**Slc22a26 – Solute carrier family 22 (organic cation transporter), member 26, Mus musculus**

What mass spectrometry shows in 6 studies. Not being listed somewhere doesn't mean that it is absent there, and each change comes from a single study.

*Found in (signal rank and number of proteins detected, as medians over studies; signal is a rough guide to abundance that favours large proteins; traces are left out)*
* brain; rank 6900 of 11000 (1 study)

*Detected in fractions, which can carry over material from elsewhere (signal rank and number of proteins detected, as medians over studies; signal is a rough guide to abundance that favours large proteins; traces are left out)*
* liver, nuclear extract; rank 1100 of 6500 (1 study)

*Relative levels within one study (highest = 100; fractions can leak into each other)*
* kidney 100, liver 32, brain 19

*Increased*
* 4 weeks vs 1 week of age, in kidney of C57BL/6J mice: 5.9× (n=10)

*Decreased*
* liver-specific Uox knockout vs control, in kidney of mice with hepatocyte-specific Uox deletion and control mice: 2.4× (n=6)
* hepatocyte Tsc1 knockout vs wild type, in livers of adult female mice after 24 h fasting: 1.7× (n=4)
* hepatocyte Tsc1 knockout with RagA GTP vs wild type, in livers of adult female mice after 24 h fasting: 4.3× (n=4)

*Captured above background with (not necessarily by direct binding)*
* TRF2 ChIP vs IgG ChIP, in ChIP pull-downs of crosslinked chromatin from mouse liver: 15× (n=4)

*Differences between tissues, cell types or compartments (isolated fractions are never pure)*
* kidney vs brain, in Mus musculus: 5.2× higher (n=2)
* kidney vs liver, ZT4, in Mus musculus nuclear extract: 5.2× lower (n=3)
* kidney vs liver, ZT7, in Mus musculus nuclear extract: 13× lower (n=3)
* lung vs liver, ZT7, in Mus musculus nuclear extract: quantified only in Liver ZT7 (n=3)
* lung vs liver, ZT10, in Mus musculus nuclear extract: quantified only in Liver ZT10 (n=3)